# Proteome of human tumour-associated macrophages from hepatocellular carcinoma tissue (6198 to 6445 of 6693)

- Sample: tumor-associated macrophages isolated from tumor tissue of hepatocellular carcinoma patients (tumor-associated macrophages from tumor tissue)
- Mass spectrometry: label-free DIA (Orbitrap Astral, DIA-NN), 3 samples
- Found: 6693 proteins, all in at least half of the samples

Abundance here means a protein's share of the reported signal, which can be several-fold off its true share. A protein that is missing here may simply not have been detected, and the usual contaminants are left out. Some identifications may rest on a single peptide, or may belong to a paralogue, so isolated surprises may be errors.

MINDY3: 4.3 ppm, detected in 2 of 3; RIOK3: 4.3 ppm, detected in 2 of 3; LRRC25: 4.3 ppm, detected in 2 of 3; MRPS24: 4.3 ppm, detected in 2 of 3; TRAPPC5: 4.3 ppm, detected in 2 of 3; MKRN1: 4.3 ppm; WDR11: 4.3 ppm; GPHN: 4.3 ppm; RAB23: 4.3 ppm; CSAD: 4.3 ppm; TAF11: 4.3 ppm; TRMT10A: 4.3 ppm; ETS1: 4.3 ppm; ZNF511: 4.3 ppm, detected in 2 of 3; DNM1: 4.2 ppm; TBX21: 4.2 ppm, detected in 2 of 3; RAB43: 4.2 ppm; DDX60L: 4.2 ppm, detected in 2 of 3; PIK3CG: 4.2 ppm, detected in 2 of 3.
USP42: 4.2 ppm, detected in 2 of 3; HERPUD1: 4.2 ppm; USP20: 4.2 ppm; TMPPE: 4.2 ppm, detected in 2 of 3; TP53I11: 4.2 ppm, detected in 2 of 3; INO80: 4.2 ppm; BLTP2: 4.1 ppm, detected in 2 of 3; NAA25: 4.1 ppm, detected in 2 of 3; NEK9: 4.1 ppm; INCENP: 4.1 ppm; NCAPH: 4.1 ppm; AAR2: 4.1 ppm, detected in 2 of 3; SLC39A1: 4.1 ppm, detected in 2 of 3; RFK: 4.1 ppm; PLCG1: 4.1 ppm, detected in 2 of 3; VWF: 4.1 ppm; MYOZ1: 4.1 ppm, detected in 2 of 3; MED13: 4.1 ppm; COG3: 4.1 ppm, detected in 2 of 3.
PDCD2L: 4.1 ppm; CLK3: 4.1 ppm, detected in 2 of 3; RECQL4: 4.1 ppm; SS18L2: 4.1 ppm; SLC4A11: 4 ppm, detected in 2 of 3; PSMF1: 4 ppm, detected in 2 of 3; UPF2: 4 ppm; ATRN: 4 ppm, detected in 2 of 3; SKAP2: 4 ppm; PPDPF: 4 ppm; PPP4R1: 4 ppm; LYRM1: 4 ppm; NHSL3: 4 ppm, detected in 2 of 3; PTK2: 4 ppm, detected in 2 of 3; PBX3: 4 ppm; KCTD18: 4 ppm, detected in 2 of 3; PRDM15: 4 ppm; SEC22A: 4 ppm; SLC38A7: 4 ppm.
SLC38A1: 4 ppm, detected in 2 of 3; RRAGB: 4 ppm, detected in 2 of 3; WDR83OS: 3.9 ppm, detected in 2 of 3; OPN5: 3.9 ppm, detected in 2 of 3; USP13: 3.9 ppm, detected in 2 of 3; CHFR: 3.9 ppm; TRIOBP: 3.9 ppm; DGKE: 3.9 ppm, detected in 2 of 3; KAT6B: 3.9 ppm, detected in 2 of 3; SP110: 3.9 ppm; EFL1: 3.9 ppm, detected in 2 of 3; ARRDC1: 3.9 ppm, detected in 2 of 3; KIFC3: 3.9 ppm; NUDT1: 3.9 ppm, detected in 2 of 3; SLC39A6: 3.9 ppm, detected in 2 of 3; CDC42SE1: 3.9 ppm; CD226: 3.9 ppm, detected in 2 of 3; UNC13D: 3.9 ppm; CPE: 3.8 ppm.
RIOK2: 3.8 ppm; GTPBP2: 3.8 ppm; RBFA: 3.8 ppm, detected in 2 of 3; TRPT1: 3.8 ppm, detected in 2 of 3; C17orf50: 3.8 ppm; TMEM127: 3.8 ppm, detected in 2 of 3; CLIC6: 3.8 ppm; PPP2R5A: 3.8 ppm, detected in 2 of 3; RAB11A: 3.8 ppm; NAB1: 3.8 ppm; ARL14EP: 3.8 ppm, detected in 2 of 3; AP4B1: 3.8 ppm, detected in 2 of 3; DOCK6: 3.8 ppm, detected in 2 of 3; NKTR: 3.7 ppm; DERA: 3.7 ppm, detected in 2 of 3; COMMD7: 3.7 ppm; RNF5: 3.7 ppm, detected in 2 of 3; LAMB1: 3.7 ppm; ZNHIT3: 3.7 ppm.
PNPLA4: 3.7 ppm; TMEM131: 3.7 ppm; SH2B3: 3.7 ppm; A0A2R8YE69 (Uncharacterized protein): 3.7 ppm, detected in 2 of 3; DGKI: 3.7 ppm, detected in 2 of 3; CTDSP1: 3.7 ppm, detected in 2 of 3; MAD2L1BP: 3.7 ppm, detected in 2 of 3; NFKBIB: 3.7 ppm, detected in 2 of 3; HERC2: 3.7 ppm, detected in 2 of 3; RAB12: 3.7 ppm, detected in 2 of 3; MFSD2A: 3.7 ppm; BLOC1S4: 3.6 ppm, detected in 2 of 3; GTF2H3: 3.6 ppm, detected in 2 of 3; SH3PXD2A: 3.6 ppm, detected in 2 of 3; WDR20: 3.6 ppm; ZFYVE19: 3.6 ppm, detected in 2 of 3; ZKSCAN1: 3.6 ppm, detected in 2 of 3; CACUL1: 3.6 ppm; RUNX2: 3.6 ppm, detected in 2 of 3.
PUSL1: 3.6 ppm; KCTD10: 3.6 ppm; GPRIN1: 3.6 ppm; ZNF787: 3.6 ppm; HELZ2: 3.6 ppm; NXN: 3.5 ppm; AGT: 3.5 ppm, detected in 2 of 3; FASTKD3: 3.5 ppm, detected in 2 of 3; DUS1L: 3.5 ppm; RAP2A: 3.5 ppm; PIEZO1: 3.5 ppm; RERE: 3.5 ppm; DGKA: 3.5 ppm, detected in 2 of 3; SLC4A2: 3.5 ppm, detected in 2 of 3; DNAH2: 3.5 ppm, detected in 2 of 3; RXRA: 3.5 ppm; STAU2: 3.5 ppm; GMEB2: 3.5 ppm; ACP6: 3.4 ppm.
RNASEL: 3.4 ppm, detected in 2 of 3; CENPX: 3.4 ppm; CDC20: 3.4 ppm, detected in 2 of 3; ZBTB14: 3.4 ppm, detected in 2 of 3; RASA4: 3.4 ppm, detected in 2 of 3; CDCA5: 3.4 ppm; IREB2: 3.4 ppm, detected in 2 of 3; MYH2: 3.4 ppm; MON1B: 3.4 ppm; ARHGAP9: 3.4 ppm; PPP6R2: 3.4 ppm; TRIB1: 3.4 ppm; PPP1R9A: 3.4 ppm, detected in 2 of 3; MAP3K4: 3.4 ppm, detected in 2 of 3; CMTM7: 3.4 ppm, detected in 2 of 3; MKNK1: 3.3 ppm, detected in 2 of 3; LPGAT1: 3.3 ppm, detected in 2 of 3; SESN1: 3.3 ppm, detected in 2 of 3; ESRRA: 3.3 ppm.
AGTRAP: 3.3 ppm, detected in 2 of 3; LEF1: 3.3 ppm, detected in 2 of 3; ASCC2: 3.3 ppm, detected in 2 of 3; EXOC6: 3.3 ppm, detected in 2 of 3; SLC23A2: 3.3 ppm, detected in 2 of 3; CDYL2: 3.3 ppm, detected in 2 of 3; NOS1AP: 3.3 ppm; RABEPK: 3.3 ppm, detected in 2 of 3; CNOT11: 3.3 ppm, detected in 2 of 3; NDFIP2: 3.3 ppm, detected in 2 of 3; ANKH: 3.3 ppm, detected in 2 of 3; MLH1: 3.3 ppm; DDX59: 3.3 ppm, detected in 2 of 3; PFKFB1: 3.3 ppm, detected in 2 of 3; TINF2: 3.3 ppm; SRRM3: 3.3 ppm; ST3GAL5: 3.3 ppm, detected in 2 of 3; MIB1: 3.3 ppm; ACYP2: 3.3 ppm.
MTCL2: 3.3 ppm, detected in 2 of 3; DRC3: 3.2 ppm, detected in 2 of 3; CD46: 3.2 ppm, detected in 2 of 3; MPLKIP: 3.2 ppm; CTU2: 3.2 ppm, detected in 2 of 3; CTNNB1: 3.2 ppm; STRIP2: 3.2 ppm, detected in 2 of 3; FBXO30: 3.2 ppm; R3HCC1: 3.2 ppm, detected in 2 of 3; COL4A5: 3.2 ppm; SMAD4: 3.2 ppm, detected in 2 of 3; ERICH1: 3.2 ppm, detected in 2 of 3; SEPTIN3: 3.2 ppm; KDM4B: 3.2 ppm, detected in 2 of 3; MDFIC: 3.2 ppm, detected in 2 of 3; SCRN2: 3.2 ppm; RALGAPB: 3.2 ppm, detected in 2 of 3; CLDND1: 3.2 ppm, detected in 2 of 3; CCND3: 3.2 ppm.
TMEM181: 3.2 ppm, detected in 2 of 3; MARK3: 3.1 ppm, detected in 2 of 3; SCRN3: 3.1 ppm, detected in 2 of 3; ZNF177: 3.1 ppm, detected in 2 of 3; RABGEF1: 3.1 ppm, detected in 2 of 3; KIFBP: 3.1 ppm, detected in 2 of 3; ARL6IP6: 3.1 ppm, detected in 2 of 3; MTF1: 3.1 ppm; HAUS4: 3.1 ppm; ENTPD6: 3.1 ppm, detected in 2 of 3; CDKN1B: 3.1 ppm; V9GYP4 (Uncharacterized protein): 3.1 ppm; TJP1: 3 ppm; TDRD3: 3 ppm; CAMLG: 3 ppm; NTMT1: 3 ppm, detected in 2 of 3; SMARCAD1: 3 ppm; ABITRAM: 3 ppm, detected in 2 of 3; CLK2: 3 ppm, detected in 2 of 3.
CLUH: 3 ppm, detected in 2 of 3; NPR1: 3 ppm, detected in 2 of 3; RGS14: 3 ppm; FTSJ1: 3 ppm, detected in 2 of 3; C1QC: 3 ppm; ZMYND11: 3 ppm, detected in 2 of 3; SIRT1: 3 ppm; ZNF684: 3 ppm, detected in 2 of 3; NUDT12: 3 ppm; TSEN34: 3 ppm; SFXN5: 3 ppm, detected in 2 of 3; ZDHHC3: 3 ppm, detected in 2 of 3; AGAP1: 2.9 ppm; RABGAP1: 2.9 ppm, detected in 2 of 3; PLPP6: 2.9 ppm, detected in 2 of 3; CCDC126: 2.9 ppm, detected in 2 of 3; KIDINS220: 2.9 ppm, detected in 2 of 3; BCORL1: 2.9 ppm, detected in 2 of 3; ENTPD5: 2.9 ppm, detected in 2 of 3.
EXOC8: 2.9 ppm; RAB33B: 2.9 ppm, detected in 2 of 3; ZNF451: 2.9 ppm, detected in 2 of 3; TMEM259: 2.9 ppm; RASA3: 2.9 ppm; IRF9: 2.9 ppm; TRAPPC11: 2.9 ppm, detected in 2 of 3; PTP4A2: 2.9 ppm, detected in 2 of 3; BIRC6: 2.9 ppm; HTT: 2.9 ppm; VPS41: 2.9 ppm, detected in 2 of 3; ACE: 2.9 ppm, detected in 2 of 3; TMEM9B: 2.9 ppm, detected in 2 of 3; MARCHF5: 2.9 ppm, detected in 2 of 3; SMC6: 2.9 ppm, detected in 2 of 3; LDHAL6A: 2.9 ppm, detected in 2 of 3; PDCD7: 2.9 ppm, detected in 2 of 3; DROSHA: 2.8 ppm, detected in 2 of 3; ZNHIT1: 2.8 ppm.
SUMO3: 2.8 ppm.